# Large proline-rich protein BAG6 (BAG6) in Bos taurus

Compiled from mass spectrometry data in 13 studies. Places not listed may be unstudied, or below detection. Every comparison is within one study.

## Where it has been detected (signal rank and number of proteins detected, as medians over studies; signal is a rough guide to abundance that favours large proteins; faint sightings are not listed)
  MDBK cells: #870 of 3100 (1 study)
  8-12 cell embryo: #670 of 1600 (1 study)
  MDBK cells (Bos taurus with Caprine alphaherpesvirus 1): #960 of 3100 (1 study)
  4-6 cell embryo: #940 of 1600 (1 study)
  sperm: #1200 of 2100 (2 studies, 980 to 1300)
  embryo: #1100 of 1700 (1 study)
  anterior pituitary: #1700 of 3800 (1 study)
  blastocyst: #1300 of 2200 (2 studies, 1200 to 1400)
  rumen epithelium: #1600 of 3000 (1 study)
  kidney: #2100 of 5200 (1 study)
  granulosa cells: #2100 of 4100 (1 study)
  testis: #2300 of 4400 (1 study)

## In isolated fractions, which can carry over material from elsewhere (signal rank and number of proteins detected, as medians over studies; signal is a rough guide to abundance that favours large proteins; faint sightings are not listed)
  seminal plasma, extracellular vesicles: #450 of 1800 (1 study)
  oviduct, decellularized extracellular matrix: #730 of 2500 (1 study)

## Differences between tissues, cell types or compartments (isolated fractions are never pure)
  outer cortex region 1 vs outer cortex region 2, in insoluble fraction of lens cortex fiber cells from bovine lenses: 1.9-fold higher (n=4)